ARX1 Probable metalloprotease ARX1 in Saccharomyces cerevisiae

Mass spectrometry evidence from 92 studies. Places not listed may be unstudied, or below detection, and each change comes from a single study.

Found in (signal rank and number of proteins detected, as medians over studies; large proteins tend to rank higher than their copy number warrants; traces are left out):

  cultured cells | no. 620 of 3000 (82 studies, middle half 460 to 840)
  meiotic cells | no. 1100 of 2600 (1 study)
  colonies | no. 1200 of 2500 (1 study)

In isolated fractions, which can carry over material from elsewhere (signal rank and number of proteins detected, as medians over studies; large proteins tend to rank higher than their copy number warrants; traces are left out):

  cultured cells, crude membranes | no. 120 of 3500 (1 study)
  cultured cells, ribosomes | no. 160 of 1900 (1 study)
  cultured cells, 78,000 g pellet | no. 210 of 2800 (1 study)
  cultured cells, monosome fraction F1 | no. 140 of 1000 (1 study)
  cultured cells, insoluble fraction | no. 300 of 3000 (2 studies, 190 to 410)
  cultured cells, soluble fraction | no. 310 of 2700 (3 studies, 290 to 370)
  cultured cells, pellet fraction (high molecular weight complexes) | no. 210 of 830 (1 study)
  cultured cells, 24,000 g pellet | no. 460 of 3400 (1 study)
  cultured cells, polysome fraction F2 (disomes) | no. 280 of 920 (1 study)
  cultured cells, cytosol | no. 480 of 2600 (1 study)
  cultured cells, nucleus | no. 610 of 3400 (2 studies, 360 to 860)
  cultured cells, 1,000 g pellet | no. 800 of 3900 (1 study)
  cultured cells, 12,000 g pellet | no. 800 of 3600 (1 study)
  cultured cells, chromatin | no. 900 of 4300 (2 studies, 540 to 1300)
  cultured cells, 6,000 g pellet | no. 920 of 4000 (1 study)
  cultured cells, 3,000 g pellet | no. 990 of 3900 (1 study)
  cultured cells, mitochondria | no. 880 of 3000 (1 study)

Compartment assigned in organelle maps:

  nucleus | yeast cells

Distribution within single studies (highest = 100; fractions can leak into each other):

  fractions of cultured cells: crude membranes 100, whole 49, ER membranes, Rtn1 immunoisolation 30, carbonate-washed membranes 8
  fractions of cultured cells: 100 kDa filter retentate 100, 30 kDa filter retentate 19
  fractions of cultured cells: 78,000 g pellet 100, cytosol 34, 24,000 g pellet 34, 1,000 g pellet 27, down to 12,000 g pellet 19

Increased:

  Saccharomyces cerevisiae bioethanol strain Ethanol Red grown in anaerobic glucose-limited chemostats; 12 °C vs 30 °C: 3-fold (n=3)
  Saccharomyces cerevisiae cells; 2 h recovery vs YPE growth, wild type: 2-fold (n=3)

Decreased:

  wild-type Saccharomyces cerevisiae cells grown in SCD medium; tunicamycin (4 h) vs untreated: 2.6-fold (n=4)
  wild-type Saccharomyces cerevisiae cells grown in SCD medium; tunicamycin (4 h) vs untreated, in rpn4 deletion cells: 1.8-fold (n=4)
  Saccharomyces cerevisiae chemostat cultures at dilution rate 0.2 per hour; nitrogen limitation (C/N 30) vs carbon limitation: 1.8-fold (n=2)
  Saccharomyces cerevisiae chemostat cultures at dilution rate 0.2 per hour; nitrogen limitation (C/N 50) vs carbon limitation: 2.1-fold (n=2)
  Saccharomyces cerevisiae cells; 42 °C for 60 min vs 25 °C, Hsf1-depleted Msn2/4-deleted cells: 2.5-fold (n=3)
  Saccharomyces cerevisiae cells; 37 °C for 60 min vs 25 °C, Hsf1-depleted Msn2/4-deleted cells: 1.8-fold (n=3)
  Saccharomyces cerevisiae cells; Hsf1 depletion with Msn2/Msn4 deletion vs wild type, at 37 °C for 60 min: 1.5-fold (n=3)
  whole-cell homogenate of Saccharomyces cerevisiae (strain SSY122) cells grown in SCD medium; 8 mM DTT (2 h) vs untreated: 1.7-fold (n=3)
  whole-cell homogenate of Saccharomyces cerevisiae (strain SSY122) cells grown in SCD medium; 2 ug/ml tunicamycin (3 h) vs untreated: 2.1-fold (n=3)
  Saccharomyces cerevisiae cells; ethanol vs glucose as carbon source, wild type: 1.6-fold (n=4)

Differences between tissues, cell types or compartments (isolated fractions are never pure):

  high-speed sedimentation fractions of cross-linked lysate of Saccharomyces cerevisiae cells expressing Myc-tagged Tpk3; pellet vs supernatant fraction, unstressed: 1.7-fold higher (n=3)
  Saccharomyces cerevisiae cells expressing Elo3 bait grown in SCD complete medium; Elo3-isolated ER membranes vs whole cell lysate: 4.8-fold lower (n=3)
  Saccharomyces cerevisiae cells expressing Rtn1 bait grown in SCD complete medium; Rtn1-isolated ER membranes vs whole cell lysate: 4.1-fold lower (n=3)

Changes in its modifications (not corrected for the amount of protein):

  S579 phosphorylation (Q03862): Saccharomyces cerevisiae wild-type cells grown in synthetic dextrose complete medium; nitrogen starvation vs exponential growth, wild type: 2-fold higher (n=6)
  T10 phosphorylation (Q03862): Saccharomyces cerevisiae wild-type cells grown in synthetic dextrose complete medium; nitrogen starvation vs exponential growth, wild type: 1.8-fold lower (n=6)